== SPATS2L, SPATS2-like protein, Homo sapiens (entries 1 to 271 of 815) ==

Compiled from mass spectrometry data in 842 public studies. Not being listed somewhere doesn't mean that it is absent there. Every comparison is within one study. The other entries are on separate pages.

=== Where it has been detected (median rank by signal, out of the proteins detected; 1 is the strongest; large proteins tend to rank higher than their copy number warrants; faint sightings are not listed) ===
• D283 Med cells; no. 140 of 9600 (1 study)
• EBC-1 cells; no. 160 of 7100 (1 study)
• TIG-3 cells; no. 240 of 6700 (1 study)
• ABC-1 cells; no. 280 of 3300 (1 study)
• RH36 cells; no. 340 of 4300 (1 study)
• renal proximal tubular epithelial cells; no. 520 of 7500 (1 study)
• renal proximal tubular epithelial cells (Homo sapiens with BK polyomavirus); no. 530 of 7500 (1 study)
• urothelial cells (Homo sapiens with BK polyomavirus); no. 560 of 7500 (1 study)
• bone marrow mesenchymal stem cells; no. 570 of 7100 (1 study)
• HCCLM3 cells; no. 530 of 5800 (1 study)
• kidney tubular epithelial cells; no. 660 of 9200 (1 study)
• urothelial cells; no. 600 of 7500 (1 study)
• MRC-5 cells (Homo sapiens with Simian adenovirus Y25 with Severe acute respiratory syndrome coronavirus 2); no. 530 of 5900 (1 study)
• A-498 cells; no. 540 of 5300 (2 studies, 360 to 710)
• PSN1 cells; no. 730 of 8900 (1 study)
• RD cells (Homo sapiens with Enterovirus A71); no. 400 of 2600 (1 study)
• 1321N1 cells; no. 820 of 11000 (1 study)
• AC16 cells (Homo sapiens with Severe acute respiratory syndrome coronavirus 2); no. 520 of 4400 (1 study)
• distal colon; no. 320 of 1600 (1 study)
• skin-derived mast cells; no. 520 of 4100 (1 study)
• MD55A3 cells; no. 730 of 7700 (1 study)
• HFFF-TERT fibroblasts; no. 700 of 6900 (2 studies, 560 to 830)
• iPSC-derived astrocytes (Homo sapiens with JC polyomavirus); no. 740 of 7600 (1 study)
• epithelial cells; no. 450 of 2900 (1 study)
• 1BR3-hTERT cells; no. 730 of 7400 (1 study)
• BJ-5ta cells; no. 680 of 6400 (1 study)
• SU.86.86 cells; no. 760 of 7900 (1 study)
• Panc 10.05 cells; no. 640 of 5500 (1 study)
• HFFF-TERT fibroblasts (Homo sapiens with Vaccinia virus); no. 720 of 6900 (2 studies, 580 to 870)
• Hep3B2.1-7 cells; no. 720 of 6600 (1 study)
• SW1990 cells; no. 760 of 7000 (1 study)
• mesangial cells; no. 750 of 6800 (1 study)
• SNU-C5 cells (Homo sapiens with Escherichia coli); no. 890 of 9100 (1 study)
• HFFF2 cells; no. 760 of 6700 (1 study)
• HK-2 cells (Homo sapiens with Severe acute respiratory syndrome coronavirus 2); no. 620 of 4300 (1 study)
• fibroblasts (Homo sapiens with Murine respirovirus); no. 810 of 7300 (1 study)
• MRC-5 cells; no. 660 of 4700 (2 studies, 600 to 720)
• HaCaT cells (Homo sapiens with Human alphaherpesvirus 1); no. 750 of 5800 (1 study)
• SNU-C5 cells; no. 890 of 8000 (1 study)
• bone marrow-derived mesenchymal stromal cells; no. 260 of 650 (1 study)
• luminal progenitor cells; no. 780 of 5800 (1 study)
• OE33 cells; no. 690 of 4600 (2 studies, 650 to 730)
• Calu-3 cells (Homo sapiens with Severe acute respiratory syndrome coronavirus 2); no. 890 of 7400 (4 studies, 460 to 1100)
• hTERT RPE-1 cells; no. 880 of 7100 (3 studies, 880 to 1800)
• fibroblasts (Homo sapiens with Human betaherpesvirus 5); no. 880 of 6900 (1 study)
• KM12L4a cells; no. 810 of 5600 (1 study)
• Huh7 cells (Homo sapiens with MERS coronavirus); no. 900 of 6900 (1 study)
• mammary xenograft tumor (Homo sapiens with Mus musculus); no. 990 of 8300 (1 study)
• RD cells; no. 960 of 7700 (2 studies, 490 to 1400)
• SUIT-2.028 cells; no. 460 of 1700 (1 study)
• pleura; no. 820 of 5500 (1 study)
• HPAF-II cells; no. 690 of 3800 (2 studies, 620 to 750)
• Calu-3 cells; no. 960 of 7400 (2 studies, 820 to 1100)
• tumor interstitial fluid; no. 540 of 2200 (1 study)
• osteoblasts; no. 960 of 7100 (1 study)
• giant cell tumor of bone cells; no. 960 of 7000 (1 study)
• RT-112 cells; no. 580 of 2600 (2 studies, 220 to 950)
• HBEC3-KT cells; no. 790 of 4600 (1 study)
• SUIT-2 cells; no. 580 of 2300 (2 studies, 410 to 750)
• NCI-H1568 cells; no. 1000 of 7200 (1 study)
• Caco-2 cells (Homo sapiens with Severe acute respiratory syndrome coronavirus 2); no. 880 of 5100 (4 studies, 790 to 1000)
• DKFZ-BT40 cells; no. 930 of 5600 (1 study)
• Panc-1 cells; no. 950 of 5900 (7 studies, 700 to 1400)
• H441 cells; no. 1100 of 7600 (3 studies, 1000 to 1300)
• SNU-423 cells; no. 1000 of 6600 (1 study)
• midbrain organoids; no. 1000 of 6300 (1 study)
• KM12 cells; no. 970 of 5500 (2 studies, 610 to 1300)
• H1975 cells; no. 720 of 3000 (1 study)
• AsPC-1 cells; no. 840 of 4000 (3 studies, 700 to 1100)
• embryoid bodies; no. 1100 of 7200 (1 study)
• HPNE cells; no. 950 of 4900 (1 study)
• lentoid bodies; no. 1300 of 8700 (1 study)
• cancer-associated fibroblasts; no. 1100 of 6700 (2 studies, 1100 to 1200)
• LS1034 cells; no. 1200 of 7900 (1 study)
• SCC61 cells; no. 790 of 3300 (1 study)
• Huh7 cells (Homo sapiens with Zika virus); no. 590 of 1800 (1 study)
• Huh7 cells (Homo sapiens with Severe acute respiratory syndrome coronavirus 2); no. 1100 of 5900 (2 studies, 310 to 1800)
• HPAC cells; no. 700 of 2400 (3 studies, 470 to 1200)
• osteosarcoma cells; no. 1200 of 7100 (1 study)
• cancer cell lines; no. 1200 of 6600 (1 study)
• HFF-1 cells (Homo sapiens with Human betaherpesvirus 5); no. 1000 of 5100 (1 study)
• prostate cancer organoids; no. 1200 of 7100 (1 study)
• Huh7 cells; no. 1200 of 7000 (12 studies, middle half 960 to 2000)
• dental pulp stem cells; no. 970 of 4400 (1 study)
• SK-MEL-28 cells; no. 1200 of 7000 (2 studies, 1100 to 1400)
• meibomian gland carcinoma cells; no. 910 of 3800 (1 study)
• valve interstitial cells; no. 1300 of 7600 (1 study)
• bronchial epithelial cells; no. 910 of 3600 (2 studies, 600 to 1200)
• Huh7 cells (Homo sapiens with Dengue virus); no. 650 of 1800 (1 study)
• SCaBER cells; no. 1100 of 5400 (1 study)
• foreskin fibroblasts; no. 1100 of 5100 (2 studies, 400 to 1800)
• NUGC cells; no. 720 of 2200 (1 study)
• LPS141 cells; no. 1300 of 6600 (1 study)
• ACHN cells; no. 920 of 3400 (1 study)
• JHOC-5 cells; no. 1300 of 6900 (2 studies, 1100 to 1500)
• JSQ-3 cells; no. 900 of 3300 (1 study)
• metastatic pancreatic ductal adenocarcinoma tumor; no. 1300 of 7000 (1 study)
• gastric cancer cell lines; no. 1400 of 7500 (1 study)
• Huh7 cells (Homo sapiens with SARS coronavirus); no. 1300 of 6500 (1 study)
• liver spheroids; no. 1200 of 5900 (1 study)
• cholangiocytes; no. 1400 of 7500 (1 study)
• LM2 cells; no. 1400 of 7400 (1 study)
• intestinal epithelial cell monolayers; no. 1200 of 5500 (1 study)
• SKOV3-IP1 cells; no. 1300 of 6300 (1 study)
• pancreatic tumor; no. 1400 of 7600 (3 studies, 1200 to 1600)
• Caco-2 cells; no. 1100 of 4900 (6 studies, 680 to 3100)
• colon cancer cells; no. 1300 of 6100 (1 study)
• SK-OV-3 cells; no. 1100 of 4400 (4 studies, 640 to 1600)
• LS180 cells; no. 1700 of 11000 (1 study)
• myoblasts (Homo sapiens with Zika virus); no. 940 of 3300 (1 study)
• bronchial epithelial cells (Homo sapiens with Severe acute respiratory syndrome coronavirus 2); no. 1200 of 5400 (1 study)
• HFFF-TERT fibroblasts (Homo sapiens with Human betaherpesvirus 5); no. 1400 of 7000 (2 studies, 1200 to 1600)
• Caki-2 cells; no. 950 of 3300 (1 study)
• BT40 cells; no. 1100 of 4600 (1 study)
• KURAMOCHI cells; no. 1200 of 5100 (1 study)
• Capan-2 cells; no. 1200 of 4900 (1 study)
• intestinal organoid monolayers (Homo sapiens with microbial community); no. 1400 of 6300 (1 study)
• CFPAC-1 cells; no. 810 of 2200 (2 studies, 710 to 910)
• bronchial epithelial cells (Homo sapiens with Severe acute respiratory syndrome-related coronavirus); no. 1300 of 5400 (1 study)
• VL-17A cells; no. 1400 of 6100 (1 study)
• EGI-1 cells; no. 1300 of 5800 (1 study)
• NCI-H1975 cells; no. 1300 of 5500 (2 studies, 620 to 2000)
• mesenchymal stem cells; no. 1200 of 4800 (4 studies, 310 to 1700)
• PL45 cells; no. 870 of 2500 (1 study)
• HUVEC-CS cells; no. 1400 of 5900 (1 study)
• trophectoderm stem cells; no. 970 of 3000 (1 study)
• Huh-7 Lunet cells; no. 920 of 2700 (1 study)
• 143B cells; no. 1200 of 4500 (1 study)
• tumor pericytes; no. 1300 of 5600 (1 study)
• fibroblasts (Homo sapiens with human cytomegalovirus); no. 1500 of 6600 (1 study)
• A549 cells (Homo sapiens with Simian adenovirus Y25 with Severe acute respiratory syndrome coronavirus 2); no. 1400 of 6400 (1 study)
• myoblasts; no. 940 of 2700 (2 studies, 930 to 950)
• HepG2 cells; no. 1400 of 6000 (20 studies, middle half 1200 to 1900)
• GP2d cells; no. 1400 of 6200 (1 study)
• MDA-MB-231 cells; no. 1200 of 4500 (35 studies, middle half 910 to 1800)
• hepatic stellate cells; no. 1500 of 6400 (1 study)
• liver sinusoidal endothelial cells; no. 1500 of 6800 (1 study)
• Burkitt lymphoma tumor; no. 1300 of 4900 (1 study)
• HaCaT cells; no. 1200 of 3900 (7 studies, 470 to 2700)
• RPTEC/TERT1 cells; no. 1100 of 3300 (2 studies, 820 to 1400)
• low-grade serous ovarian carcinoma cell lines; no. 1400 of 5500 (1 study)
• A375R cells; no. 1400 of 5600 (1 study)
• BT-20 cells; no. 1500 of 6000 (2 studies, 420 to 2600)
• H4 cells; no. 1400 of 5100 (1 study)
• NCI-H929 cells; no. 1800 of 8500 (1 study)
• esophagus; no. 1300 of 4600 (4 studies, 390 to 1900)
• Huh7 cells (Homo sapiens with Poliovirus); no. 830 of 1800 (1 study)
• pancreatic ductal adenocarcinoma cells; no. 750 of 1400 (1 study)
• SW480 cells; no. 1600 of 6700 (8 studies, middle half 1300 to 2400)
• myotubes; no. 1200 of 3700 (2 studies, 1100 to 1300)
• BxPC-3 cells; no. 1200 of 3300 (3 studies, 900 to 1200)
• H9 embryonic stem cells; no. 1400 of 4600 (1 study)
• SaOS-2 cells; no. 1700 of 7000 (1 study)
• HFFF-TERT fibroblasts (Homo sapiens with human cytomegalovirus); no. 1500 of 5800 (1 study)
• HT-1080 cells; no. 1500 of 5000 (5 studies, 1200 to 2200)
• HLE-B3 cells; no. 1400 of 4600 (1 study)
• glioblastoma cells; no. 1900 of 8700 (2 studies, 1600 to 2200)
• adipose-derived stem cells; no. 1100 of 3100 (1 study)
• N/TERT keratinocytes; no. 1400 of 4700 (1 study)
• KM12C cells; no. 1700 of 6800 (1 study)
• RCC4 cells; no. 1700 of 6300 (1 study)
• A375 cells; no. 1600 of 5800 (13 studies, middle half 990 to 2300)
• PC-3 cells; no. 1700 of 6600 (8 studies, middle half 860 to 2100)
• enteroids; no. 1700 of 6300 (1 study)
• tumor; no. 1700 of 6200 (1 study)
• breast; no. 1600 of 5900 (1 study)
• N/TERT-1 keratinocytes; no. 1800 of 6900 (1 study)
• SK-MEL-147 cells; no. 1900 of 8000 (1 study)
• ECRF24 cells; no. 1200 of 3300 (1 study)
• iPSC-derived cardioids; no. 1500 of 4600 (1 study)
• pancreatic duct-like organoids; no. 1500 of 5000 (2 studies, 1100 to 2000)
• PC-3 and PC-3M cells; no. 1100 of 2600 (1 study)
• THP-1 macrophages (Homo sapiens with Vaccinia virus); no. 1900 of 7200 (1 study)
• bladder cancer cell lines; no. 1500 of 4900 (1 study)
• U251 cells; no. 1600 of 5400 (3 studies, 1600 to 5100)
• HepAD38 cells; no. 1500 of 4400 (1 study)
• proximal colon; no. 880 of 1600 (1 study)
• fibroblasts; no. 1700 of 5700 (6 studies, 770 to 2800)
• MCF7 and T47D cells; no. 1900 of 7400 (1 study)
• urothelial tumoroids; no. 1400 of 3800 (1 study)
• A549 cells; no. 1800 of 6300 (26 studies, middle half 1500 to 2900)
• A431/CCKBR cells; no. 1300 of 3500 (1 study)
• induced hepatocytes; no. 1700 of 5900 (1 study)
• SF188 cells; no. 1200 of 2800 (1 study)
• induced pluripotent stem cells; no. 1900 of 7300 (17 studies, middle half 1400 to 2300)
• ES-2 cells; no. 1600 of 4800 (1 study)
• SK-HEP-1 cells; no. 1400 of 3600 (1 study)
• SCC13 cells; no. 1500 of 4400 (1 study)
• HT-29 cells; no. 1900 of 7100 (6 studies, 520 to 2700)
• HFFF2 cells (Homo sapiens with Human betaherpesvirus 5); no. 1900 of 6800 (1 study)
• bone marrow mesenchymal progenitor cells; no. 1300 of 3500 (1 study)
• AC16 cells; no. 1800 of 6500 (2 studies, 1800 to 1900)
• embryonic stem cells; no. 1900 of 7200 (5 studies, 1200 to 2200)
• skin fibroblasts; no. 1500 of 4100 (7 studies, 650 to 2000)
• nasal epithelium ALI culture (Homo sapiens with Severe acute respiratory syndrome coronavirus 2); no. 1500 of 4300 (1 study)
• SNU-387 cells; no. 1800 of 6300 (2 studies, 1400 to 2200)
• iPSC-derived endothelial cells; no. 1900 of 6700 (1 study)
• A549 cells (Homo sapiens with Human adenovirus C serotype 5); no. 1800 of 5600 (1 study)
• ERα-CALUX cells; no. 1600 of 4700 (1 study)
• MIA PaCa-2 cells; no. 1800 of 5700 (8 studies, middle half 1200 to 2000)
• THP-1 cells; no. 1800 of 6000 (6 studies, 730 to 3400)
• OVCAR-8 cells; no. 1900 of 6300 (2 studies, 1400 to 2400)
• BLM cells; no. 2100 of 7700 (1 study)
• pericytes; no. 1900 of 6500 (1 study)
• MKN cells; no. 1100 of 2200 (1 study)
• MDA-MB-435 cells; no. 1100 of 2000 (1 study)
• A431 cells; no. 2200 of 7900 (3 studies, 1100 to 2200)
• Hs 766T cells; no. 1200 of 2400 (2 studies)
• RS4;11 cells; no. 1900 of 5800 (1 study)
• hepatocytes; no. 1500 of 3800 (6 studies, 1200 to 2000)
• SW1710 cells; no. 1200 of 2500 (1 study)
• retinal pigment epithelium; no. 2100 of 7100 (1 study)
• A549 cells (Homo sapiens with Influenza A virus); no. 2000 of 7100 (4 studies, 1600 to 2300)
• bone marrow mesenchymal stromal cells; no. 1900 of 5800 (1 study)
• proximal tubular epithelial cells; no. 2000 of 6400 (1 study)
• pancreatic neuroendocrine neoplasm; no. 2100 of 7000 (1 study)
• iPSC-derived cardiomyocyte differentiation culture; no. 1600 of 4400 (1 study)
• PEO1 cells; no. 2000 of 6300 (1 study)
• Huh1 cells; no. 1900 of 5900 (2 studies, 1700 to 2100)
• DKFZ-BT66 cells; no. 1900 of 5700 (1 study)
• H226 cells; no. 1400 of 3100 (1 study)
• OECM-1 cells; no. 2000 of 6700 (1 study)
• ARPE-19 cells; no. 2000 of 6600 (2 studies, 990 to 3100)
• triple-negative breast cancer cells; no. 1200 of 2300 (1 study)
• U2OS cells; no. 1800 of 5200 (18 studies, middle half 1400 to 2200)
• SQ20B cells; no. 1400 of 3200 (1 study)
• HSMM-C3 cells; no. 1600 of 4100 (1 study)
• A1847 cells; no. 1700 of 4400 (1 study)
• HMEC-1 cells; no. 1500 of 3300 (1 study)
• GSC456 glioblastoma stem cells; no. 2100 of 7000 (1 study)
• choroid plexus organoids; no. 2000 of 6300 (1 study)
• HCT116 cells; no. 1900 of 5600 (30 studies, middle half 1700 to 2300)
• iPSC-derived astrocytes; no. 2100 of 6800 (4 studies, 1700 to 2600)
• metastatic tumor; no. 1200 of 2100 (1 study)
• 786-O cells; no. 1200 of 2200 (1 study)
• pancreatic tumor epithelium; no. 1400 of 3200 (1 study)
• HPDE cells; no. 1300 of 2500 (1 study)
• HFF-1 cells; no. 1800 of 4700 (4 studies, 1200 to 2500)
• C3A cells; no. 1500 of 3400 (1 study)
• MO3.13 cells; no. 1200 of 2000 (3 studies, 680 to 1200)
• RPE1 cells; no. 1600 of 3800 (4 studies, 1500 to 1900)
• A549-ACE2 cells; no. 2000 of 5700 (3 studies, 1000 to 3500)
• astrocytes (Homo sapiens with Severe acute respiratory syndrome coronavirus 2); no. 2000 of 5600 (1 study)
• U-87 MG cells; no. 2300 of 7400 (3 studies, 1800 to 3100)
• LX-2 cells; no. 2300 of 7300 (2 studies, 1600 to 2900)
• dermal fibroblasts; no. 2000 of 5700 (9 studies, middle half 1500 to 2900)
• SK-N-SH cells (Homo sapiens with Severe acute respiratory syndrome coronavirus 2); no. 1800 of 4600 (1 study)
• T24 cells; no. 1500 of 3000 (3 studies, 600 to 2800)
• K029A cells; no. 2200 of 6600 (1 study)
• 451Lu cells; no. 1700 of 4000 (1 study)
• THP-1 macrophages; no. 2000 of 5500 (4 studies, 1700 to 3800)
• SW620 cells; no. 2200 of 6700 (4 studies, 1400 to 2500)
• UM-UC-3 cells; no. 1900 of 5200 (1 study)
• pericytes (Homo sapiens with Human immunodeficiency virus 1 with Severe acute respiratory syndrome coronavirus 2); no. 2200 of 6500 (1 study)
• H1792 cells; no. 1500 of 2900 (1 study)
• cultured breast cell line; no. 2300 of 6900 (1 study)
• MDA-MB-468 cells; no. 2200 of 6700 (3 studies, 1600 to 3100)
• RKO cells; no. 2100 of 6100 (6 studies, 880 to 2600)
• HFF-1 cells (Homo sapiens with Monkeypox virus); no. 1500 of 3000 (1 study)
• HEK293 Flp-In cells; no. 2500 of 8400 (1 study)
• KM12SM cells; no. 2200 of 6700 (1 study)
• OVCAR-3 cells; no. 2500 of 8700 (2 studies, 2400 to 2700)
• keratinocytes; no. 1800 of 4200 (4 studies, 670 to 3000)
• oral squamous cell carcinoma; no. 1900 of 4600 (1 study)
• SEM cells; no. 2500 of 8100 (1 study)
• pericytes (Homo sapiens with Severe acute respiratory syndrome coronavirus 2); no. 2200 of 6500 (1 study)
• MFM223 and MDA-MB-231 cells; no. 2300 of 6900 (1 study)
• aortic smooth muscle cells; no. 2000 of 5300 (1 study)
• SKM-1 cells; no. 2100 of 6000 (1 study)
• lung; no. 1900 of 4700 (3 studies, 1800 to 2800)
• NUGC-4 cells; no. 1300 of 2300 (1 study)